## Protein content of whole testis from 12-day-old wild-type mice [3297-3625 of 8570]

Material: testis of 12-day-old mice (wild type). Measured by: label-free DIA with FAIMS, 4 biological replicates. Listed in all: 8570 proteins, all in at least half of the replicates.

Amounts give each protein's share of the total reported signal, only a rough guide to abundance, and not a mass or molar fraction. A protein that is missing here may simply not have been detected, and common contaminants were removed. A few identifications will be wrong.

- RNA-binding region-containing protein 3 (Rnpc3) [37 ppm]
- Protein Wiz (Wiz) [37 ppm]
- Dynactin subunit 6 (Dctn6) [37 ppm]
- UDP-glucose 4-epimerase (Gale) [37 ppm]
- Activity-dependent neuroprotector homeobox protein (Adnp) [37 ppm]
- Phosphatidylserine synthase 2 (Ptdss2) [37 ppm]
- Zinc finger protein-like 1 (Zfpl1) [37 ppm]
- PAT complex subunit CCDC47 (Ccdc47) [37 ppm]
- Ribosome biogenesis regulatory protein homolog (Rrs1) [37 ppm]
- Endothelial differentiation-related factor 1 (Edf1) [37 ppm]
- Bifunctional polynucleotide phosphatase/kinase (Pnkp) [37 ppm]
- AP2-associated protein kinase 1 (Aak1) [36 ppm]
- Lysocardiolipin acyltransferase 1 (Lclat1) [36 ppm]
- DISP complex protein LRCH3 (Lrch3) [36 ppm]
- COMM domain-containing protein 9 (Commd9) [36 ppm]
- tRNA pseudouridine synthase Pus10 (Pus10) [36 ppm]
- RING finger protein 214 (Rnf214) [36 ppm]
- Jupiter microtubule associated homolog 2 (Jpt2) [36 ppm]
- Terminal uridylyltransferase 4 (Tut4) [36 ppm]
- Pantothenate kinase 2, mitochondrial (Pank2) [36 ppm]
- Cyclin-dependent kinase inhibitor 1B (Cdkn1b) [36 ppm]
- Carnitine O-acetyltransferase (Crat) [36 ppm]
- RNA helicase (Dhx38) [36 ppm]
- Probable ATP-dependent RNA helicase DDX20 (Ddx20) [36 ppm]
- Nucleolar complex protein 4 homolog (Noc4l) [36 ppm]
- Membrane-bound acylglycerophosphatidylinositol O-acyltransferase MBOAT7 (Mboat7) [36 ppm]
- DDB1- and CUL4-associated factor 7 (Dcaf7) [36 ppm]
- Queuine tRNA-ribosyltransferase accessory subunit 2 (Qtrt2) [36 ppm]
- 6-phosphofructo-2-kinase/fructose-2,6-biphosphatase 3 (Pfkfb3) [36 ppm]
- Mortality factor 4-like protein 1 (Morf4l1) [36 ppm]
- Dynein axonemal assembly factor 10 (Dnaaf10) [36 ppm]
- Cytochrome c oxidase subunit 7A1, mitochondrial (Cox7a1) [36 ppm]
- Serine/threonine-protein phosphatase 2A 56 kDa regulatory subunit gamma isoform (Ppp2r5c) [36 ppm]
- Long-chain fatty acid transport protein 4 (Slc27a4) [36 ppm]
- Peroxisomal carnitine O-octanoyltransferase (Crot) [36 ppm]
- Flotillin-1 (Flot1) [36 ppm]
- Bromodomain-containing protein 2 (Brd2) [36 ppm]
- Histone-lysine N-methyltransferase EHMT1 (Ehmt1) [36 ppm]
- Ribosomal protein S6 kinase alpha-5 (Rps6ka5) [36 ppm]
- B-cell receptor-associated protein 29 (Bcap29) [36 ppm]
- Ribonuclease P protein subunit p40 (Rpp40) [36 ppm]
- Glycerol-3-phosphate acyltransferase 1, mitochondrial (Gpam) [36 ppm]
- Maleylacetoacetate isomerase (Gstz1) [36 ppm]
- Polypyrimidine tract-binding protein 3 (Ptbp3) [36 ppm]
- Paxillin (Pxn) [36 ppm]
- EKC/KEOPS complex subunit Tprkb (Tprkb) [36 ppm]
- Protein YIF1B (Yif1b) [36 ppm]
- General transcription factor 3C polypeptide 5 (Gtf3c5) [36 ppm]
- Large ribosomal subunit protein mL53 (Mrpl53) [36 ppm]
- Probable ATP-dependent RNA helicase DDX56 (Ddx56) [36 ppm]
- E3 ubiquitin-protein ligase AMFR (Amfr) [36 ppm]
- Tetratricopeptide repeat protein 4 (Ttc4) [36 ppm]
- Zinc finger protein 219 (Znf219) [36 ppm]
- Neuroblastoma amplified sequence (Nbas) [36 ppm]
- Nucleolar complex protein 2 homolog (Noc2l) [36 ppm]
- NF-kappa-B inhibitor beta (Nfkbib) [36 ppm]
- Formin-like protein 3 (Fmnl3) [36 ppm]
- N6-Methyl-AMP deaminase (Mapda) [36 ppm]
- Serine/threonine-protein kinase 38-like (Stk38l) [36 ppm]
- PALM2-AKAP2 fusion protein (Pakap) [36 ppm]
- Nuclear receptor corepressor 2 (Ncor2) [36 ppm]
- Alpha-(1,6)-fucosyltransferase (Fut8) [35 ppm]
- Bifunctional arginine demethylase and lysyl-hydroxylase JMJD6 (Jmjd6) [35 ppm]
- Large ribosomal subunit protein eL39 (Rpl39) [35 ppm]
- Tax1-binding protein 1 homolog (Tax1bp1) [35 ppm]
- Transforming acidic coiled-coil-containing protein 3 (Tacc3) [35 ppm]
- Carboxypeptidase N subunit 2 (Cpn2) [35 ppm]
- Nicotinamide/nicotinic acid mononucleotide adenylyltransferase 3 (Nmnat3) [35 ppm]
- Testis-expressed protein 12 (Tex12) [35 ppm]
- Bromodomain-containing protein 3 (Brd3) [35 ppm]
- Heat shock 70 kDa protein 13 (Hspa13) [35 ppm]
- Dual serine/threonine and tyrosine protein kinase (Dstyk) [35 ppm]
- Large ribosomal subunit protein uL24m (Mrpl24) [35 ppm]
- 17-beta-hydroxysteroid dehydrogenase type 3 (Hsd17b3) [35 ppm]
- CLIP-associating protein 1 (Clasp1) [35 ppm]
- Microtubule-associated protein 2 (Map2) [35 ppm]
- F-box and leucine-rich repeat protein 18 (Fbxl18) [35 ppm]
- ATP-dependent RNA helicase DDX51 (Ddx51) [35 ppm]
- Tripeptidyl-peptidase 1 (Tpp1) [35 ppm]
- Myotubularin-related protein 9 (Mtmr9) [35 ppm]
- Calcium uptake protein 1, mitochondrial (Micu1) [35 ppm]
- Ras-related protein Rab-23 (Rab23) [35 ppm]
- Aldo-keto reductase family 1, member B10 (aldose reductase) (Akr1b10) [35 ppm]
- Gamma-tubulin complex component 3 (Tubgcp3) [35 ppm]
- Protein SCAI (Scai) [35 ppm]
- Small ribosomal subunit protein mS40 (Mrps18b) [35 ppm]
- Choline/ethanolamine transporter FLVCR2 (Flvcr2) [35 ppm]
- Rapamycin-insensitive companion of mTOR (Rictor) [35 ppm]
- Nuclear envelope pore membrane protein POM 121 (Pom121) [35 ppm]
- Ras-associating and dilute domain-containing protein (Radil) [35 ppm]
- ADP-ribosylation factor-binding protein GGA2 (Gga2) [35 ppm]
- Dynactin subunit 3 (Dctn3) [35 ppm]
- Peroxisomal targeting signal 1 receptor (Pex5) [35 ppm]
- Arginyl-tRNA--protein transferase 1 (Ate1) [35 ppm]
- Golgin subfamily A member 4 (Golga4) [35 ppm]
- Chitinase domain-containing protein 1 (Chid1) [35 ppm]
- B-cell CLL/lymphoma 7 protein family member C (Bcl7c) [35 ppm]
- Deoxycytidylate deaminase (Dctd) [35 ppm]
- Pyruvate dehydrogenase E1 component subunit alpha, testis-specific form, mitochondrial (Pdha2) [35 ppm]
- Deoxyribose-phosphate aldolase (Dera) [35 ppm]
- Gamma-glutamyl hydrolase (Ggh) [35 ppm]
- Rab3 GTPase-activating protein catalytic subunit (Rab3gap1) [34 ppm]
- Putative divalent cation/proton antiporter TMEM165 (Tmem165) [34 ppm]
- Tyrosyl-DNA phosphodiesterase 2 (Tdp2) [34 ppm]
- Ubiquitin carboxyl-terminal hydrolase 3 (Usp3) [34 ppm]
- Sulfhydryl oxidase 1 (Qsox1) [34 ppm]
- Transcriptional repressor CTCF (Ctcf) [34 ppm]
- Nucleoporin NUP35 (Nup35) [34 ppm]
- Trafficking protein particle complex subunit 12 (Trappc12) [34 ppm]
- Integrin beta-5 (Itgb5) [34 ppm]
- Sin3 histone deacetylase corepressor complex component SDS3 (Suds3) [34 ppm]
- Proliferation marker protein Ki-67 (Mki67) [34 ppm]
- PITH domain-containing protein 1 (Pithd1) [34 ppm]
- Acetoacetyl-CoA synthetase (Aacs) [34 ppm]
- EPM2A-interacting protein 1 (Epm2aip1) [34 ppm]
- Putative monooxygenase p33MONOX (P33monox) [34 ppm]
- 182 kDa tankyrase-1-binding protein (Tnks1bp1) [34 ppm]
- Multifunctional methyltransferase subunit TRM112-like protein (Trmt112) [34 ppm]
- Beta-adrenergic receptor kinase 1 (Grk2) [34 ppm]
- Glycerol-3-phosphate acyltransferase 2, mitochondrial (Gpat2) [34 ppm]
- GTPase-activating Rap/Ran-GAP domain-like protein 3 (Garnl3) [34 ppm]
- Mitochondrial peptide methionine sulfoxide reductase (Msra) [34 ppm]
- dCTP pyrophosphatase 1 (Dctpp1) [34 ppm]
- Adipocyte-related X-chromosome expressed sequence 1 (Arxes1/Arxes2) [34 ppm]
- Nucleolar protein 8 (Nol8) [34 ppm]
- GrpE protein homolog 2, mitochondrial (Grpel2) [34 ppm]
- Lysine-specific demethylase PHF2 (Phf2) [34 ppm]
- Chronophin (Pdxp) [34 ppm]
- Mitochondrial antiviral-signaling protein (Mavs) [34 ppm]
- Small ribosomal subunit protein mS35 (Mrps35) [34 ppm]
- Beta-hexosaminidase subunit alpha (Hexa) [34 ppm]
- Non-lysosomal glucosylceramidase (Gba2) [34 ppm]
- Heparan-alpha-glucosaminide N-acetyltransferase (Hgsnat) [34 ppm]
- Zinc finger CCCH domain-containing protein 18 (Zc3h18) [34 ppm]
- Long-chain-fatty-acid--CoA ligase 4 (Acsl4) [34 ppm]
- Superkiller complex protein 2 (Skic2) [34 ppm]
- Small ribosomal subunit protein uS5m (Mrps5) [34 ppm]
- Probable ATP-dependent RNA helicase DDX41 (Ddx41) [34 ppm]
- Septin-8 (Septin8) [34 ppm]
- Coxsackievirus and adenovirus receptor homolog (Cxadr) [34 ppm]
- BH3-interacting domain death agonist (Bid) [34 ppm]
- Cytochrome c oxidase assembly factor 3 homolog, mitochondrial (Coa3) [34 ppm]
- WD repeat-containing protein 47 (Wdr47) [34 ppm]
- Signal transducing adapter molecule 2 (Stam2) [34 ppm]
- Integrator complex subunit 12 (Ints12) [34 ppm]
- Ensconsin (Map7) [34 ppm]
- ATP-dependent RNA helicase DHX8 (Dhx8) [34 ppm]
- ER membrane protein complex subunit 6 (Emc6) [34 ppm]
- Reticulophagy regulator 2 (Retreg2) [34 ppm]
- Vacuolar protein sorting-associated protein 16 homolog (Vps16) [34 ppm]
- Phosphatase and actin regulator 4 (Phactr4) [34 ppm]
- Serine incorporator 3 (Serinc3) [34 ppm]
- Transmembrane protein 230 (Tmem230) [34 ppm]
- Dolichyl-phosphate beta-glucosyltransferase (Alg5) [34 ppm]
- Leiomodin-1 (Lmod1) [34 ppm]
- Extraembryonic, spermatogenesis, homeobox 1 (Esx1) [34 ppm]
- Ribosyldihydronicotinamide dehydrogenase [quinone] (Nqo2) [34 ppm]
- Syntaxin-4 (Stx4) [34 ppm]
- Paternally-expressed gene 3 protein (Peg3) [34 ppm]
- Keratin, type II cytoskeletal 8 (Krt8) [34 ppm]
- FAS-associated death domain protein (Fadd) [34 ppm]
- Serine palmitoyltransferase 1 (Sptlc1) [34 ppm]
- Ribonucleoside-diphosphate reductase subunit M2 (Rrm2) [34 ppm]
- Small ribosomal subunit protein bS16m (Mrps16) [33 ppm]
- Transcription initiation factor TFIID subunit 1 (Taf1) [33 ppm]
- Cleavage stimulation factor subunit 2 tau variant (Cstf2t) [33 ppm]
- Prolyl 4-hydroxylase subunit alpha-2 (P4ha2) [33 ppm]
- Sec1 family domain-containing protein 2 (Scfd2) [33 ppm]
- E3 ubiquitin-protein ligase ARIH2 (Arih2) [33 ppm]
- Ubiquitin-conjugating enzyme E2 R2 (Ube2r2) [33 ppm]
- HEAT repeat-containing protein 5B (Heatr5b) [33 ppm]
- Lysosomal protective protein (Ctsa) [33 ppm]
- Sarcoplasmic/endoplasmic reticulum calcium ATPase 3 (Atp2a3) [33 ppm]
- Mediator of RNA polymerase II transcription subunit 23 (Med23) [33 ppm]
- Ketosamine-3-kinase (Fn3krp) [33 ppm]
- E3 ubiquitin-protein ligase synoviolin (Syvn1) [33 ppm]
- Dual specificity mitogen-activated protein kinase kinase 1 (Map2k1) [33 ppm]
- RNA-binding protein 26 (Rbm26) [33 ppm]
- BCAS3 microtubule associated cell migration factor (Bcas3) [33 ppm]
- HEAT repeat-containing protein 6 (Heatr6) [33 ppm]
- PRA1 family protein 3 (Arl6ip5) [33 ppm]
- Nurim (Nrm) [33 ppm]
- Protein strawberry notch homolog 2 (Sbno2) [33 ppm]
- Syntaxin-17 (Stx17) [33 ppm]
- Mesoderm induction early response protein 1 (Mier1) [33 ppm]
- H-2 class I histocompatibility antigen, K-B alpha chain (H2-K1) [33 ppm]
- Testis-expressed protein 264 homolog (Tex264) [33 ppm]
- Histone deacetylase complex subunit SAP130 (Sap130) [33 ppm]
- ATP-dependent DNA helicase DDX31 (Ddx31) [33 ppm]
- Rho guanine nucleotide exchange factor 2 (Arhgef2) [33 ppm]
- Protein FAM91A1 (Fam91a1) [33 ppm]
- Large ribosomal subunit protein bL28m (Mrpl28) [33 ppm]
- Mitochondrial intermembrane space import and assembly protein 40 (Chchd4) [33 ppm]
- Vascular cell adhesion protein 1 (Vcam1) [33 ppm]
- SWI/SNF-related matrix-associated actin-dependent regulator of chromatin subfamily D member 3 (Smarcd3) [33 ppm]
- tRNA (adenine(58)-N(1))-methyltransferase non-catalytic subunit TRM6 (Trmt6) [33 ppm]
- Coiled-coil domain-containing protein 90B, mitochondrial (Ccdc90b) [33 ppm]
- CCR4-NOT transcription complex subunit 2 (Cnot2) [33 ppm]
- Serine/threonine-protein phosphatase 5 (Ppp5c) [33 ppm]
- Calcineurin B homologous protein 1 (Chp1) [33 ppm]
- Glycogen synthase kinase-3 alpha (Gsk3a) [33 ppm]
- WD repeat-containing protein 90 (Wdr90) [33 ppm]
- Autophagy-related protein 2 homolog A (Atg2a) [33 ppm]
- Na(+)/H(+) exchange regulatory cofactor NHE-RF1 (Nherf1) [33 ppm]
- Sequestosome-1 (Sqstm1) [33 ppm]
- Mannose-1-phosphate guanylyltransferase regulatory subunit alpha (Gmppa) [33 ppm]
- Coiled-coil-helix-coiled-coil-helix domain-containing protein 5 (Chchd5) [33 ppm]
- DNA-directed RNA polymerase III subunit RPC3 (Polr3c) [33 ppm]
- CGG triplet repeat-binding protein 1 (Cggbp1) [33 ppm]
- COMM domain-containing protein 7 (Commd7) [33 ppm]
- Serine/threonine-protein kinase PAK 1 (Pak1) [33 ppm]
- Mitochondrial import inner membrane translocase subunit Tim21 (Timm21) [33 ppm]
- Inhibitor of nuclear factor kappa-B kinase subunit alpha (Chuk) [33 ppm]
- Nuclear cap-binding protein subunit 3 (Ncbp3) [33 ppm]
- TEX13 family member D (Tex13d) [33 ppm]
- Anaphase-promoting complex subunit 4 (Anapc4) [33 ppm]
- Protein zwilch homolog (Zwilch) [33 ppm]
- Conserved oligomeric Golgi complex subunit 6 (Cog6) [33 ppm]
- NudC domain-containing protein 2 (Nudcd2) [32 ppm]
- WASH complex subunit 3 (Washc3) [32 ppm]
- Actin-related protein 10 (Actr10) [32 ppm]
- Transmembrane anterior posterior transformation protein 1 (Tapt1) [32 ppm]
- Plasminogen receptor (KT) (Plgrkt) [32 ppm]
- Solute carrier family 2, facilitated glucose transporter member 1 (Slc2a1) [32 ppm]
- WD repeat-containing protein 13 (Wdr13) [32 ppm]
- Serine/threonine-protein phosphatase 6 regulatory ankyrin repeat subunit A (Ankrd28) [32 ppm]
- Transmembrane protein 214 (Tmem214) [32 ppm]
- Syntaxin-binding protein 3 (Stxbp3) [32 ppm]
- WD repeat-containing protein 7 (Wdr7) [32 ppm]
- Transmembrane emp24 domain-containing protein 3 (Tmed3) [32 ppm]
- Epithelial cell adhesion molecule (Epcam) [32 ppm]
- Glycylpeptide N-tetradecanoyltransferase 1 (Nmt1) [32 ppm]
- TBC1 domain family member 10A (Tbc1d10a) [32 ppm]
- Predicted gene 1140 (Gm14692) [32 ppm]
- Ribonuclease H2 subunit C (Rnaseh2c) [32 ppm]
- U6 snRNA-associated Sm-like protein LSm5 (Lsm5) [32 ppm]
- Something about silencing protein 10 (Utp3) [32 ppm]
- Cordon-bleu protein-like 1 (Cobll1) [32 ppm]
- Transcription factor E3 (Tfe3) [32 ppm]
- Frataxin, mitochondrial (Fxn) [32 ppm]
- Endoplasmic reticulum-Golgi intermediate compartment protein 3 (Ergic3) [32 ppm]
- Sec24 related gene family, member D (S. cerevisiae) (Sec24d) [32 ppm]
- High mobility group nucleosome-binding domain-containing protein 5 (Hmgn5) [32 ppm]
- Ubiquitin-conjugating enzyme E2 H (Ube2h) [32 ppm]
- Peflin (Pef1) [32 ppm]
- Metalloreductase STEAP3 (Steap3) [32 ppm]
- N-terminal kinase-like protein (Scyl1) [32 ppm]
- Complement factor I (Cfi) [32 ppm]
- Collagen alpha-6(VI) chain (Col6a6) [32 ppm]
- Chondroitin sulfate proteoglycan 4 (Cspg4) [32 ppm]
- Caspase-2 (Casp2) [32 ppm]
- Serine/threonine-protein kinase PAK 4 (Pak4) [32 ppm]
- DNA-directed RNA polymerase III subunit RPC2 (Polr3b) [32 ppm]
- Nibrin (Nbn) [32 ppm]
- Calcium/calmodulin-dependent protein kinase type 1 (Camk1) [32 ppm]
- Exosome complex component RRP41 (Exosc4) [32 ppm]
- Codanin-1 (Cdan1) [32 ppm]
- Sideroflexin-1 (Sfxn1) [32 ppm]
- Large ribosomal subunit protein uL3m (Mrpl3) [32 ppm]
- HMG box transcription factor BBX (Bbx) [32 ppm]
- Eukaryotic translation initiation factor 4E type 2 (Eif4e2) [32 ppm]
- Threonylcarbamoyl-AMP synthase (Yrdc) [32 ppm]
- Bcl-2-like protein 1 (Bcl2l1) [32 ppm]
- Abasic site processing protein HMCES (Hmces) [32 ppm]
- Phospholysine phosphohistidine inorganic pyrophosphate phosphatase (Lhpp) [32 ppm]
- Myosin VC (Myo5c) [32 ppm]
- Notchless protein homolog 1 (Nle1) [32 ppm]
- Peptidyl-prolyl cis-trans isomerase C (Ppic) [32 ppm]
- Testis-expressed protein 11 (Tex11) [32 ppm]
- Probable ATP-dependent RNA helicase DDX52 (Ddx52) [32 ppm]
- Protein phosphatase 3 catalytic subunit alpha (Ppp3ca) [32 ppm]
- Ribosome-releasing factor 2, mitochondrial (Gfm2) [32 ppm]
- Mitogen-activated protein kinase 8 (Mapk8) [32 ppm]
- Protein canopy homolog 3 (Cnpy3) [32 ppm]
- FXYD domain-containing ion transport regulator 6 (Fxyd6) [32 ppm]
- Mitofusin-1 (Mfn1) [32 ppm]
- Exosome complex component RRP4 (Exosc2) [32 ppm]
- Rab GTPase-binding effector protein 1 (Rabep1) [32 ppm]
- PAX3- and PAX7-binding protein 1 (Paxbp1) [32 ppm]
- Regulation of nuclear pre-mRNA domain-containing protein 1A (Rprd1a) [32 ppm]
- Pseudouridylate synthase RPUSD2 (Rpusd2) [31 ppm]
- TBC1 domain family member 17 (Tbc1d17) [31 ppm]
- Protein flightless-1 homolog (Flii) [31 ppm]
- 3-alpha-hydroxysteroid dehydrogenase type 1 (Akr1c14) [31 ppm]
- Endoribonuclease Dicer (Dicer1) [31 ppm]
- Extracellular superoxide dismutase [Cu-Zn] (Sod3) [31 ppm]
- Stromal membrane-associated protein 1 (Smap1) [31 ppm]
- Derlin-1 (Derl1) [31 ppm]
- Conserved oligomeric Golgi complex subunit 1 (Cog1) [31 ppm]
- Ena/VASP-like protein (Evl) [31 ppm]
- RNA-binding protein PNO1 (Pno1) [31 ppm]
- WD repeat-containing protein 26 (Wdr26) [31 ppm]
- Protein mono-ADP-ribosyltransferase PARP12 (Parp12) [31 ppm]
- Atlastin-1 (Atl1) [31 ppm]
- Phostensin (Ppp1r18) [31 ppm]
- Serine protease inhibitor A3N (Serpina3n) [31 ppm]
- Spliceosome-associated protein CWC27 homolog (Cwc27) [31 ppm]
- Geranylgeranyl transferase type-1 subunit beta (Pggt1b) [31 ppm]
- Germinal-center associated nuclear protein (Mcm3ap) [31 ppm]
- PDZ domain-containing protein GIPC3 (Gipc3) [31 ppm]
- Glycosyltransferase 8 domain-containing protein 1 (Glt8d1) [31 ppm]
- Protein PRRC2A (Prrc2a) [31 ppm]
- Aldehyde dehydrogenase, cytosolic 1 (Aldh1a7) [31 ppm]
- Proteasomal ubiquitin receptor ADRM1 (Adrm1) [31 ppm]
- Cullin-7 (Cul7) [31 ppm]
- Activator of basal transcription 1 (Abt1) [31 ppm]
- Junction-mediating and -regulatory protein (Jmy) [31 ppm]
- Putative hydroxypyruvate isomerase (Hyi) [31 ppm]
- RAC-alpha serine/threonine-protein kinase (Akt1) [31 ppm]
- Phosphomannomutase 1 (Pmm1) [31 ppm]
- Misshapen-like kinase 1 (Mink1) [31 ppm]
- Gem (Nuclear organelle) associated protein 4 (Gemin4) [31 ppm]
- ADP-ribosylation factor GTPase-activating protein 1 (Arfgap1) [31 ppm]
- Cytochrome P450 2S1 (Cyp2s1) [31 ppm]
- U3 small nucleolar ribonucleoprotein protein MPP10 (Mphosph10) [31 ppm]
- SAP30-binding protein (Sap30bp) [31 ppm]
- Calmodulin-regulated spectrin-associated protein 3 (Camsap3) [31 ppm]
- Transcription factor ETV6 (Etv6) [31 ppm]
- Cytochrome b-245 chaperone 1 (Cybc1) [31 ppm]
- Phosphatidylinositol 4-kinase type 2-alpha (Pi4k2a) [31 ppm]
- Leucine-rich repeat-containing protein 41 (Lrrc41) [31 ppm]
- Rho GTPase-activating protein 10 (Arhgap10) [31 ppm]
- Pre-mRNA-processing factor 39 (Prpf39) [31 ppm]
- RNA helicase Mov10l1 (Mov10l1) [31 ppm]
- NADH dehydrogenase [ubiquinone] iron-sulfur protein 5 (Ndufs5) [31 ppm]
- Intraflagellar transport protein 22 homolog (Ift22) [31 ppm]
- Cysteine protease ATG4B (Atg4b) [31 ppm]
- Histone acetyltransferase KAT7 (Kat7) [31 ppm]
- Exportin-T (Xpot) [31 ppm]